frlD – Fructosamine kinase FrlD, Bacillus subtilis

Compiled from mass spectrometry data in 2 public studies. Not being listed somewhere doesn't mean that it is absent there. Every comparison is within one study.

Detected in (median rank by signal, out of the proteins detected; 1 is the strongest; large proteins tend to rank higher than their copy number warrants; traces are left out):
  cultured cells | rank 940 of 1600 (1 study)
  pellicle biofilm | rank 1400 of 2500 (1 study)

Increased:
  pellicle biofilm of Bacillus subtilis NCIB 3610; 20 h vs 8 h of biofilm growth: 13x (n=3)
  pellicle biofilm of Bacillus subtilis NCIB 3610; 32 h vs 8 h of biofilm growth: 22x (n=3)